**Mus musculus Bsn, Protein bassoon**

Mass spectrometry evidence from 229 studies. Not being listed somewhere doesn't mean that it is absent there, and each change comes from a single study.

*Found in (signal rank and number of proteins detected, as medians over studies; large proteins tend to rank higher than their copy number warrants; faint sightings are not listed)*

prefrontal cortex: #80 of 5600 (4 studies, 22 to 140)
medial prefrontal cortex: #92 of 2400 (1 study)
thalamus: #170 of 5200 (2 studies, 62 to 280)
cerebral cortex: #200 of 4500 (15 studies, middle half 98 to 490)
Purkinje cells: #150 of 2600 (1 study)
striatum: #290 of 4700 (11 studies, middle half 130 to 660)
ventral tegmental area: #250 of 3200 (1 study)
cortex: #220 of 2500 (5 studies, 53 to 970)
brain: #300 of 4400 (47 studies, middle half 150 to 780)
mixed forebrain culture: #280 of 3300 (1 study)
frontal cortex: #370 of 5400 (2 studies, 300 to 440)
hippocampus: #340 of 4100 (47 studies, middle half 120 to 550)
motor cortex: #240 of 2100 (1 study)
cultured hippocampal neurons: #410 of 4400 (1 study)
forebrain: #450 of 4700 (2 studies, 370 to 540)
hippocampal graft (Homo sapiens with Mus musculus): #600 of 7600 (1 study)
caudate putamen: #280 of 1500 (1 study)
dentate gyrus: #470 of 3800 (2 studies, 420 to 510)
cerebellum: #460 of 3400 (13 studies, middle half 300 to 780)
corpus callosum: #680 of 5100 (2 studies, 290 to 1100)
nucleus accumbens: #420 of 1700 (4 studies, 160 to 1800)
medial forebrain bundle: #430 of 1500 (1 study)
primary neurons: #1100 of 9200 (1 study)
pelvis: #890 of 6100 (1 study)
olfactory bulb: #750 of 3600 (3 studies, 140 to 1100)
ventral mesencephalon: #480 of 1500 (1 study)
hippocampal CA pyramidal cell layer: #770 of 3800 (1 study)
hypothalamus: #820 of 3900 (9 studies, middle half 780 to 1100)
retina: #1000 of 4500 (12 studies, middle half 700 to 1600)
femur: #1300 of 6200 (1 study)
brainstem: #1200 of 5000 (2 studies, 1100 to 1300)
cortical neurons: #1300 of 5500 (6 studies, 45 to 4100)
hippocampal neurons: #1600 of 7300 (2 studies, 940 to 2300)
dentate gyrus granule cell layer: #1200 of 3700 (1 study)
midbrain: #1400 of 5100 (1 study)
neural retina: #1600 of 6200 (2 studies, 930 to 2200)
spinal cord: #1200 of 3300 (5 studies, 720 to 2100)
cerebrospinal fluid: #1300 of 2800 (1 study)
hippocampal slice culture: #1200 of 1800 (1 study)
cortico-hippocampal neurons: #1800 of 3800 (1 study)
cortical GFP-negative cells: #1900 of 3900 (2 studies)
cortical neurons (Mus musculus with West Nile virus): #2100 of 4800 (1 study)
hepatocytes: #2500 of 5400 (2 studies, 870 to 4200)
quadriceps muscle: #2200 of 4000 (1 study)
circle of Willis: #2300 of 4000 (1 study)
astrocytes: #3000 of 6200 (1 study)
pancreatic islets: #3900 of 8500 (2 studies, 2100 to 5700)
MutuDC cells: #4200 of 6400 (1 study)
large intestine: #4500 of 7300 (1 study)
MIN6 cells: #5600 of 8300 (1 study)

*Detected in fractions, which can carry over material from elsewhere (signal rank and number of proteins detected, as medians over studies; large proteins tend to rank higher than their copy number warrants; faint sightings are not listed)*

cerebral cortex, synaptic membranes: #10 of 1100 (1 study)
brain, synaptoneurosomes: #22 of 4300 (1 study)
hippocampus, autophagic vesicles: #16 of 1800 (1 study)
hippocampus, FACS-sorted mossy fiber synaptosomes: #20 of 2400 (1 study)
cerebral cortex, synaptoneurosomes: #35 of 5500 (2 studies, 16 to 54)
brain, membranes: #37 of 3900 (3 studies, 19 to 370)
cerebral cortex, synaptic fraction: #27 of 1700 (1 study)
brain, synaptic vesicles: #82 of 3100 (1 study)
spinal cord, insoluble fraction: #92 of 3800 (1 study)
brain, synaptosomes: #69 of 1800 (1 study)
forebrain, integral membranes: #84 of 1900 (1 study)
synaptosomes: #98 of 2300 (2 studies, 90 to 110)
prefrontal cortex, synaptic membranes: #150 of 3100 (1 study)
hippocampus, synaptic membranes: #150 of 2900 (1 study)
striatum synaptosomes, synaptosomes: #150 of 2500 (1 study)
brain, mitochondria: #190 of 2700 (2 studies, 150 to 230)
cerebral cortex, synaptosomes: #340 of 6400 (2 studies, 40 to 640)
cerebellum, synaptic membranes: #250 of 3000 (1 study)
hippocampus, synaptosomes: #290 of 3900 (6 studies, 26 to 640)
striatum, synaptic membranes: #290 of 2700 (2 studies, 250 to 330)
frontal cortex, synaptosomes: #300 of 2800 (1 study)
striatum, crude synaptosomes: #190 of 830 (1 study)
striatum, synaptosomes: #440 of 4300 (2 studies, 9 to 870)
striatum, synaptic mitochondria: #270 of 1000 (1 study)
retina, membranes: #660 of 4200 (1 study)
cortical neurons, membranes: #600 of 2100 (1 study)
cortical neuron neurites, neurites: #1100 of 4500 (1 study)
inferior colliculus, synaptosome-enriched P2 fraction: #1100 of 4700 (1 study)
cerebral cortex, cytosol: #2000 of 8200 (1 study)
hippocampus, cytosol: #2200 of 7800 (1 study)

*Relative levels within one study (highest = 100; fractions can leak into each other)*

telencephalon 100, cerebellum 89, lung 28, spleen 25, down to heart 17
brain 100, liver 16, kidney 14
brain 100, liver 19, kidney 16
brain 100, stomach 14, large intestine 7
dorsal spinal cord 100
fractions of neural stem cells: nucleus 100, whole 25, cytosol 4

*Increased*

Fa2h knockout vs wild type, at 13 months of age — myelin purified from brains of mice — 1.6× (n=3)
4 weeks vs 1 week of age — brain of C57BL/6J mice — 3.9× (n=9)
4 weeks vs 1 week of age — kidney of C57BL/6J mice — 1.7× (n=10)
rd10 retinal degeneration vs wild type, both dark-reared — retina of dark-reared C57BL/6J mice at about postnatal day 37 — 2.2× (n=4)
rd10 retinal degeneration vs wild type — retinas of young adult C57BL/6J mice raised in the dark until P28 then in cyclic light — 2.5× (n=6)

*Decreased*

Mfn2 knockout vs control, at 8 weeks — YFP-high sorted Purkinje neurons of mice — 1.8× (n=3)
R6/2 vs non-carrier, both with astrocyte-targeted ZFP — striatum of mice — 1.5× (n=3)

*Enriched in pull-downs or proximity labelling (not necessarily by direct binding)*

anti-gephyrin antibody 3B11 pull-down vs control IgG pull-down — pull-downs with anti-gephyrin or control binders from cortex and hippocampus lysates of adult C57BL/6J mice vs pull-downs with control IgG from cortex and hippocampus lysates of adult C57BL/6J mice — quantified only in 3B11 antibody (n=3, technical repeats)
anti-gephyrin DARPin-hFc 27G2 pull-down vs control DARPin E3_5-hFc pull-down — pull-downs with anti-gephyrin or control binders from cortex and hippocampus lysates of adult C57BL/6J mice — quantified only in DARPin 27G2 (n=3, technical repeats)
Nex-TurboID vs wild type without TurboID — streptavidin pull-downs of biotinylated proteins from brain of adult mice — 4× (n=3)
TH-Cre;Rosa26-TurboID biotinylated-protein pull-down vs wild-type without TurboID — streptavidin pull-downs from brainstem of adult mice — 8× (n=3)
PSD-targeted TurboID vs no TurboID — streptavidin pull-downs from somatosensory cortex of Tlx3-Cre mice (layer 5 IT neurons) — 2.6× (n=2)
APEX2 labeling vs APEX2-negative control — streptavidin pull-downs from striatum of adult mice with APEX2 expressed in dopaminergic neurons — 25× (n=4)

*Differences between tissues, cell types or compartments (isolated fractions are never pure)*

isolated brain endothelial cells vs full brain tissue — Mus musculus — 1800× lower (n=4)
cerebellum vs hippocampus, males — Mus musculus synaptic membranes — 1.5× lower (n=4)
dentate gyrus granule cells vs CA pyramidal cells — Mus musculus — 1.6× lower (n=2)
dorsal spinal cord vs dorsal root ganglia — Mus musculus — quantified only in Spinal cord (n=6)
kidney vs brain — Mus musculus — 7.2× lower (n=2)
kidney vs brain — Mus musculus — 6.4× lower (n=2)
liver vs brain — Mus musculus — 6.2× lower (n=2)
liver vs brain — Mus musculus — 5.3× lower (n=2)
nucleus vs whole cell input — mouse neural stem cells — 3.9× higher (n=4)
nucleus vs cytosol — mouse neural stem cells — 22× higher (n=4)

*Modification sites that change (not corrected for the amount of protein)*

S105 phosphorylation (O88737): high KCl (56 mM, 5 min) vs low KCl (5.6 mM, 5 min) — cultured hippocampal neurons from mouse embryos (DIV21) — 1.4× lower (n=4)
S1051 phosphorylation (O88737): P301S (PS19) tauopathy model vs wild type — brain (anterior left hemisphere) of mice — 1.7× higher (n=4)
S1108 phosphorylation (O88737): high KCl (56 mM, 5 min) vs low KCl (5.6 mM, 5 min) — cultured hippocampal neurons from mouse embryos (DIV21) — 1.7× higher (n=4)
S1114 phosphorylation (O88737): high KCl (56 mM, 5 min) vs low KCl (5.6 mM, 5 min) — cultured hippocampal neurons from mouse embryos (DIV21) — 1.8× higher (n=4)
S1173 phosphorylation (O88737): high KCl (56 mM, 5 min) vs low KCl (5.6 mM, 5 min) — cultured hippocampal neurons from mouse embryos (DIV21) — 2.4× lower (n=4)
S121 phosphorylation (O88737): high KCl (56 mM, 5 min) vs low KCl (5.6 mM, 5 min) — cultured hippocampal neurons from mouse embryos (DIV21) — 1.4× lower (n=4)
S1236 phosphorylation (O88737): P301S (PS19) tauopathy model vs wild type — brain (anterior left hemisphere) of mice — 1.9× higher (n=4)
S1370 phosphorylation (O88737): high KCl (56 mM, 5 min) vs low KCl (5.6 mM, 5 min) — cultured hippocampal neurons from mouse embryos (DIV21) — 2× lower (n=4)
S1407 phosphorylation (O88737): high KCl (56 mM, 5 min) vs low KCl (5.6 mM, 5 min) — cultured hippocampal neurons from mouse embryos (DIV21) — 2.2× lower (n=4)
S1482 phosphorylation (O88737): P301S (PS19) tauopathy model vs wild type — brain (anterior left hemisphere) of mice — 1.5× lower (n=4)
S1482 phosphorylation (O88737): high KCl (56 mM, 5 min) vs low KCl (5.6 mM, 5 min) — cultured hippocampal neurons from mouse embryos (DIV21) — 1.8× higher (n=4)
S1482 phosphorylation (O88737): TrkC D240A;D242A knock-in vs wild type — hippocampus of 4-week-old mice — 1.3× lower (n=4)
S2068 phosphorylation (O88737): TrkC D240A;D242A knock-in vs wild type — cortex of 4-6 week-old mice — 1.6× lower (n=4)
S235 phosphorylation (O88737): high KCl (56 mM, 5 min) vs low KCl (5.6 mM, 5 min) — cultured hippocampal neurons from mouse embryos (DIV21) — 2× lower (n=4)
S241 phosphorylation (O88737): high KCl (56 mM, 5 min) vs low KCl (5.6 mM, 5 min) — cultured hippocampal neurons from mouse embryos (DIV21) — 2.4× lower (n=4)
S241+S245 phosphorylation (O88737): TrkC D240A;D242A knock-in vs wild type — hippocampus of 4-week-old mice — 2.1× higher (n=4)
S245 phosphorylation (O88737): high KCl (56 mM, 5 min) vs low KCl (5.6 mM, 5 min) — cultured hippocampal neurons from mouse embryos (DIV21) — 2.3× lower (n=4)
S245+S249 phosphorylation (O88737): TrkC D240A;D242A knock-in vs wild type — hippocampus of 4-week-old mice — 1.9× higher (n=4)
S263 phosphorylation (O88737): high KCl (56 mM, 5 min) vs low KCl (5.6 mM, 5 min) — cultured hippocampal neurons from mouse embryos (DIV21) — 2.9× lower (n=4)
S2645 phosphorylation (O88737): TrkC D240A;D242A knock-in vs wild type — cortex of 4-6 week-old mice — 1.9× lower (n=4)
S2645+S2647 phosphorylation (O88737): TrkC D240A;D242A knock-in vs wild type — cortex of 4-6 week-old mice — 1.4× lower (n=4)
S2822 phosphorylation (O88737): high KCl (56 mM, 5 min) vs low KCl (5.6 mM, 5 min) — cultured hippocampal neurons from mouse embryos (DIV21) — 2× lower (n=4)
S2832 phosphorylation (O88737): high KCl (56 mM, 5 min) vs low KCl (5.6 mM, 5 min) — cultured hippocampal neurons from mouse embryos (DIV21) — 2.3× lower (n=4)
S2832 phosphorylation (O88737): TrkC D240A;D242A knock-in vs wild type — hippocampus of 4-week-old mice — 1.5× higher (n=4)
S2860 phosphorylation (O88737): P301S (PS19) tauopathy model vs wild type — brain (anterior left hemisphere) of mice — 1.6× higher (n=4)
S2866 phosphorylation (O88737): P301S (PS19) tauopathy model vs wild type — brain (anterior left hemisphere) of mice — 1.6× higher (n=4)
S2908 phosphorylation (O88737): TrkC D240A;D242A knock-in vs wild type — cortex of 4-6 week-old mice — 1.4× lower (n=4)
S3158 phosphorylation (O88737): TrkC D240A;D242A knock-in vs wild type — cortex of 4-6 week-old mice — 1.5× higher (n=4)
S3457 phosphorylation (O88737): high KCl (56 mM, 5 min) vs low KCl (5.6 mM, 5 min) — cultured hippocampal neurons from mouse embryos (DIV21) — 1.6× lower (n=4)
S3460 phosphorylation (O88737): high KCl (56 mM, 5 min) vs low KCl (5.6 mM, 5 min) — cultured hippocampal neurons from mouse embryos (DIV21) — 1.5× lower (n=4)
S3768 phosphorylation (O88737): pilocarpine-induced status epilepticus vs mock treatment, both 4 h after, diazepam given to both — hippocampus of adult male C57BL/6N mice — 1.4× lower (n=4)
S435 phosphorylation (O88737): TrkC D240A;D242A knock-in vs wild type — cortex of 4-6 week-old mice — 1.4× higher (n=4)
S435 phosphorylation (O88737): high KCl (56 mM, 5 min) vs low KCl (5.6 mM, 5 min) — cultured hippocampal neurons from mouse embryos (DIV21) — 1.9× lower (n=4)
S435 phosphorylation (O88737): TrkC D240A;D242A knock-in vs wild type — hippocampus of 4-week-old mice — 1.4× higher (n=4)
S572 phosphorylation (O88737): high KCl (56 mM, 5 min) vs low KCl (5.6 mM, 5 min) — cultured hippocampal neurons from mouse embryos (DIV21) — 2× lower (n=4)
S600 phosphorylation (O88737): TrkC D240A;D242A knock-in vs wild type — cortex of 4-6 week-old mice — 1.4× lower (n=4)
S600 phosphorylation (O88737): high KCl (56 mM, 5 min) vs low KCl (5.6 mM, 5 min) — cultured hippocampal neurons from mouse embryos (DIV21) — 1.7× lower (n=4)
S90 phosphorylation (O88737): TrkC D240A;D242A knock-in vs wild type — hippocampus of 4-week-old mice — 1.5× higher (n=4)
S980 phosphorylation (O88737): TrkC D240A;D242A knock-in vs wild type — cortex of 4-6 week-old mice — 1.5× lower (n=4)
T1102 phosphorylation (O88737): high KCl (56 mM, 5 min) vs low KCl (5.6 mM, 5 min) — cultured hippocampal neurons from mouse embryos (DIV21) — 1.7× higher (n=4)
T1404 phosphorylation (O88737): high KCl (56 mM, 5 min) vs low KCl (5.6 mM, 5 min) — cultured hippocampal neurons from mouse embryos (DIV21) — 1.6× lower (n=4)
T2048 phosphorylation (O88737): pilocarpine-induced status epilepticus vs mock treatment, both 4 h after, diazepam given to both — hippocampus of adult male C57BL/6N mice — 1.3× higher (n=4)
T3482 phosphorylation (O88737): high KCl (56 mM, 5 min) vs low KCl (5.6 mM, 5 min) — cultured hippocampal neurons from mouse embryos (DIV21) — 1.8× higher (n=4)